**MANBA (Uncharacterized protein), Cavia porcellus**

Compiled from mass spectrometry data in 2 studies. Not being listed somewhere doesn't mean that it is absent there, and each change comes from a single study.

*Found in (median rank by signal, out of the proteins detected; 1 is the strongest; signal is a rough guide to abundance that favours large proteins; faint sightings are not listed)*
choroid | no. 1800 of 6700 (1 study)
sclera | no. 1900 of 6100 (1 study)

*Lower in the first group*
left ventricle free wall of guinea pig hearts; aortic constriction plus isoproterenol heart failure vs sham control: 1.8× (n=4)